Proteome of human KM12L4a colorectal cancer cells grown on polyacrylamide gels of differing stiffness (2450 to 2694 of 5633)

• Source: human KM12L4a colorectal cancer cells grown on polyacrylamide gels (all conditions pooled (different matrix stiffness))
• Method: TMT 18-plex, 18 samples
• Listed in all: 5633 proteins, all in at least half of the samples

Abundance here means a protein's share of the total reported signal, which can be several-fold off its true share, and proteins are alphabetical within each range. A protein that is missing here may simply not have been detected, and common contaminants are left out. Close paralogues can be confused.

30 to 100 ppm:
Gene	Name
AARS2	Alanine--tRNA ligase, mitochondrial
AARSD1	Alanyl-tRNA editing protein Aarsd1
ABHD11	sn-1-specific diacylglycerol lipase ABHD11
ABRAXAS1	BRCA1-A complex subunit Abraxas 1
ANKRD13A	Ankyrin repeat domain-containing protein 13A
AP1B1	AP-1 complex subunit beta-1
AP1G2	AP-1 complex subunit gamma-like 2
AP2S1	AP-2 complex subunit sigma
APOOL	MICOS complex subunit MIC27
APPL2	DCC-interacting protein 13-beta
ARFGEF1	Brefeldin A-inhibited guanine nucleotide-exchange protein 1
ARID1B	AT-rich interactive domain-containing protein 1B
ARID4A	AT-rich interactive domain-containing protein 4A
ARL6IP4	ADP-ribosylation factor-like protein 6-interacting protein 4
ARL6IP5	PRA1 family protein 3
ARMH3	Armadillo-like helical domain-containing protein 3
ARMT1	Damage-control phosphatase ARMT1
ARPC5	Actin-related protein 2/3 complex subunit 5
ARRB2	Beta-arrestin-2
ATP1B3	Sodium/potassium-transporting ATPase subunit beta-3
ATP6AP1	V-type proton ATPase subunit S1
ATP8B1	Phospholipid-transporting ATPase IC
ATPAF1	ATP synthase mitochondrial F1 complex assembly factor 1
ATPAF2	ATP synthase mitochondrial F1 complex assembly factor 2
BABAM2	BRISC and BRCA1-A complex member 2
BBX	HMG box transcription factor BBX
BCL7A	B-cell CLL/lymphoma 7 protein family member A
BICD2	Protein bicaudal D homolog 2
BTF3L4	Transcription factor BTF3 homolog 4
BYSL	Bystin
CACTIN	Splicing factor Cactin
CALM3/CALM2/CALM1	Calmodulin-3
CAMSAP1	Calmodulin-regulated spectrin-associated protein 1
CASC3	Protein CASC3
CAV1	Caveolin-1
CCDC134	Coiled-coil domain-containing protein 134
CCNK	Cyclin-K
CCNT1	Cyclin-T1
CCNY	Cyclin-Y
CCZ1/CCZ1B	Vacuolar fusion protein CCZ1 homolog
CD46	Membrane cofactor protein
CDK5RAP1	Mitochondrial tRNA methylthiotransferase CDK5RAP1
CDK9	Cyclin-dependent kinase 9
CHDH	Choline dehydrogenase, mitochondrial
CHM	Rab proteins geranylgeranyltransferase component A 1
CLPB	Mitochondrial disaggregase
COG2	Conserved oligomeric Golgi complex subunit 2
COG4	Conserved oligomeric Golgi complex subunit 4
COPS7A	COP9 signalosome complex subunit 7a
COQ6	Ubiquinone biosynthesis monooxygenase COQ6, mitochondrial
COQ8A	Atypical kinase COQ8A, mitochondrial
COQ9	Ubiquinone biosynthesis protein COQ9, mitochondrial
CPSF6	Cleavage and polyadenylation specificity factor subunit 6
CRYZ	Quinone oxidoreductase
CTSA	Lysosomal protective protein
CYP20A1	Cytochrome P450 20A1
CYP51A1	Lanosterol 14-alpha demethylase
DARS2	Aspartate--tRNA ligase, mitochondrial
DDX51	ATP-dependent RNA helicase DDX51
DHFR	Dihydrofolate reductase
DHPS	Deoxyhypusine synthase
DHX33	ATP-dependent RNA helicase DHX33
DNAJB6	DnaJ homolog subfamily B member 6
DNAJC11	DnaJ homolog subfamily C member 11
DNMBP	Dynamin-binding protein
DOCK1	Dedicator of cytokinesis protein 1
DOCK6	Dedicator of cytokinesis protein 6
DPF2	Zinc finger protein ubi-d4
DTX3L	E3 ubiquitin-protein ligase DTX3L
DUS3L	tRNA-dihydrouridine(47) synthase [NAD(P)(+)]-like
EARS2	Nondiscriminating glutamyl-tRNA synthetase EARS2, mitochondrial
ECE1	Endothelin-converting enzyme 1
EDEM3	ER degradation-enhancing alpha-mannosidase-like protein 3
EFHD2	EF-hand domain-containing protein D2
EGFR	Epidermal growth factor receptor
ETNK1	Ethanolamine kinase 1
EVPL	Envoplakin
EXOC7	Exocyst complex component 7
EXOSC2	Exosome complex component RRP4
EXOSC3	Exosome complex component RRP40
EXOSC7	Exosome complex component RRP42
EYA3	Protein phosphatase EYA3
FAF1	FAS-associated factor 1
FAM120B	Constitutive coactivator of peroxisome proliferator-activated receptor gamma
FAM169A	Soluble lamin-associated protein of 75 kDa
FAR1	Fatty acyl-CoA reductase 1
FIS1	Mitochondrial fission 1 protein
FKBP2	Peptidyl-prolyl cis-trans isomerase FKBP2
FMR1	Fragile X messenger ribonucleoprotein 1
FOXK2	Forkhead box protein K2
FUCA2	Plasma alpha-L-fucosidase
FYCO1	FYVE and coiled-coil domain-containing protein 1
GEMIN5	Gem-associated protein 5
GGA2	ADP-ribosylation factor-binding protein GGA2
GNA11	Guanine nucleotide-binding protein subunit alpha-11
GRWD1	Glutamate-rich WD repeat-containing protein 1
HAGH	Hydroxyacylglutathione hydrolase, mitochondrial
HNRNPH3	Heterogeneous nuclear ribonucleoprotein H3
HSP90AB2P	Putative heat shock protein HSP 90-beta 2
HSPBP1	Hsp70-binding protein 1
IBTK	Inhibitor of Bruton tyrosine kinase
IKBIP	Inhibitor of nuclear factor kappa-B kinase-interacting protein
INTS14	Integrator complex subunit 14
INTS3	Integrator complex subunit 3
IRF3	Interferon regulatory factor 3
ISG15	Ubiquitin-like protein ISG15
ITPK1	Inositol-tetrakisphosphate 1-kinase
IWS1	Protein IWS1 homolog
JUNB	Transcription factor JunB
KHDRBS3	KH domain-containing, RNA-binding, signal transduction-associated protein 3
KIAA1143	Uncharacterized protein KIAA1143
KIAA2013	Uncharacterized protein KIAA2013
KIF22	Kinesin-like protein KIF22
KIF4A	Chromosome-associated kinesin KIF4A
LDAH	Lipid droplet-associated hydrolase
LRRC57	Leucine-rich repeat-containing protein 57
LRSAM1	E3 ubiquitin-protein ligase LRSAM1
MACROH2A1	Core histone macro-H2A.1
MAGT1	Dolichyl-diphosphooligosaccharide--protein glycosyltransferase subunit MAGT1
MAN1A2	Mannosyl-oligosaccharide 1,2-alpha-mannosidase IB
MAPK14	Mitogen-activated protein kinase 14
MAPK8	Mitogen-activated protein kinase 8
MEAF6	Chromatin modification-related protein MEAF6
METTL1	tRNA (guanine-N(7)-)-methyltransferase
MGA	MAX gene-associated protein
MGAT5	Alpha-1,6-mannosylglycoprotein 6-beta-N-acetylglucosaminyltransferase A
MLXIP	MLX-interacting protein
MPC2	Mitochondrial pyruvate carrier 2
MPHOSPH6	M-phase phosphoprotein 6
MRPL28	Large ribosomal subunit protein bL28m
MRPL38	Large ribosomal subunit protein mL38
MRPL49	Large ribosomal subunit protein mL49
MRPS18B	Small ribosomal subunit protein mS40
MRPS31	Small ribosomal subunit protein mS31
MSMO1	Methylsterol monooxygenase 1
MTMR14	Phosphatidylinositol-3,5-bisphosphate 3-phosphatase MTMR14
MTMR6	Phosphatidylinositol-3,5-bisphosphate 3-phosphatase MTMR6
NBN	Nibrin
NDUFAF1	Complex I intermediate-associated protein 30, mitochondrial
NME3	Nucleoside diphosphate kinase 3
NOP9	Nucleolar protein 9
NOPCHAP1	NOP protein chaperone 1
NPEPL1	Probable aminopeptidase NPEPL1
NSRP1	Nuclear speckle splicing regulatory protein 1
NUDCD3	NudC domain-containing protein 3
OSBPL3	Oxysterol-binding protein-related protein 3
OSGEP	tRNA N6-adenosine threonylcarbamoyltransferase
PAK4	Serine/threonine-protein kinase PAK 4
PALB2	Partner and localizer of BRCA2
PALS1	Protein PALS1
PARG	Poly(ADP-ribose) glycohydrolase
PCF11	Pre-mRNA cleavage complex 2 protein Pcf11
PHC2	Polyhomeotic-like protein 2
PIGS	GPI-anchor transamidase component PIGS
PIGT	GPI-anchor transamidase component PIGT
PIK3R4	Phosphoinositide 3-kinase regulatory subunit 4
PLEKHA5	Pleckstrin homology domain-containing family A member 5
PLEKHF2	Pleckstrin homology domain-containing family F member 2
PLOD3	Multifunctional procollagen lysine hydroxylase and glycosyltransferase LH3
PLPP2	Phospholipid phosphatase 2
POGZ	Pogo transposable element with ZNF domain
POLR1G	DNA-directed RNA polymerase I subunit RPA34
POLRMT	DNA-directed RNA polymerase, mitochondrial
POP7	Ribonuclease P protein subunit p20
PPCS	Phosphopantothenate--cysteine ligase
PPP1CB	Serine/threonine-protein phosphatase PP1-beta catalytic subunit
PPP1R10	Serine/threonine-protein phosphatase 1 regulatory subunit 10
PPP1R8	Nuclear inhibitor of protein phosphatase 1
PPP4C	Serine/threonine-protein phosphatase 4 catalytic subunit
PRC1	Protein regulator of cytokinesis 1
PREPL	Prolyl endopeptidase-like
PRKACA/PRKACB	cAMP-dependent protein kinase catalytic subunit alpha
PSMD9	26S proteasome non-ATPase regulatory subunit 9
PSME4	Proteasome activator complex subunit 4
RAB23	Ras-related protein Rab-23
RABL6	Rab-like protein 6
RASA1	Ras GTPase-activating protein 1
RASA2	Ras GTPase-activating protein 2
RBFOX2/RBFOX1/RBFOX3	RNA binding protein fox-1 homolog 2
RBM12B	RNA-binding protein 12B
RBM15	RNA-binding protein 15
RBM19	Probable RNA-binding protein 19
REPIN1	DNA-binding protein REPIN1
RFC1	Replication factor C subunit 1
RFC3	Replication factor C subunit 3
RICTOR	Rapamycin-insensitive companion of mTOR
RPS12	Small ribosomal subunit protein eS12
RPS27L	Ribosomal protein eS27-like
RPUSD4	Pseudouridylate synthase RPUSD4, mitochondrial
RRP7A/RRP7BP	Ribosomal RNA-processing protein 7 homolog A
RTN4IP1	NAD(P)H oxidoreductase RTN4IP1, mitochondrial
SATB1	DNA-binding protein SATB1
SEC13	Protein SEC13 homolog
SEC24D	Protein transport protein Sec24D
SGPL1	Sphingosine-1-phosphate lyase 1
SLC16A10	Monocarboxylate transporter 10
SLC25A13	Electrogenic aspartate/glutamate antiporter SLC25A13, mitochondrial
SLC35B2	Adenosine 3'-phospho 5'-phosphosulfate transporter 1
SLC39A7	Zinc transporter SLC39A7
SLC7A11	Cystine/glutamate transporter
SMARCE1	SWI/SNF-related matrix-associated actin-dependent regulator of chromatin subfamily E member 1
SPAST	Spastin
SPCS1	Signal peptidase complex subunit 1
SPCS3	Signal peptidase complex subunit 3
SPG7	Mitochondrial inner membrane m-AAA protease component paraplegin
SPR	Sepiapterin reductase
SRC	Proto-oncogene tyrosine-protein kinase Src
SSR3	Translocon-associated protein subunit gamma
STAP2	Signal-transducing adaptor protein 2
SUGP1	SURP and G-patch domain-containing protein 1
TACC1	Transforming acidic coiled-coil-containing protein 1
TAOK2	Serine/threonine-protein kinase TAO2
TARS2	Threonine--tRNA ligase, mitochondrial
TBC1D15	TBC1 domain family member 15
TBC1D5	TBC1 domain family member 5
TCF25	Ribosome quality control complex subunit TCF25
TEX264	Testis-expressed protein 264
THNSL1	Threonine synthase-like 1
TJP3	Tight junction protein ZO-3
TMEM126A	Transmembrane protein 126A
TMEM63A	Mechanosensitive cation channel TMEM63A
TOMM34	Mitochondrial import receptor subunit TOM34
TPM3	Tropomyosin alpha-3 chain
TRAPPC13	Trafficking protein particle complex subunit 13
TRMT1	tRNA (guanine(26)-N(2))-dimethyltransferase
TRMT11	tRNA (guanine(10)-N(2))-methyltransferase TRMT11
TTN	Titin
UBA3	NEDD8-activating enzyme E1 catalytic subunit
UBA5	Ubiquitin-like modifier-activating enzyme 5
UBE4B	Ubiquitin conjugation factor E4 B
UGT8	2-hydroxyacylsphingosine 1-beta-galactosyltransferase
UQCC1	Ubiquinol-cytochrome c reductase complex assembly factor 1
USP24	Ubiquitin carboxyl-terminal hydrolase 24
WASF2	Actin-binding protein WASF2
WASL	Actin nucleation-promoting factor WASL
WIPF2	WAS/WASL-interacting protein family member 2
XPOT	Exportin-T
YES1	Tyrosine-protein kinase Yes
YTHDF1	YTH domain-containing family protein 1
ZCCHC3	Zinc finger CCHC domain-containing protein 3
ZFAND1	AN1-type zinc finger protein 1
ZNF207	BUB3-interacting and GLEBS motif-containing protein ZNF207
ZNF326	DBIRD complex subunit ZNF326
ZNF687	Zinc finger protein 687
ZWILCH	Protein zwilch homolog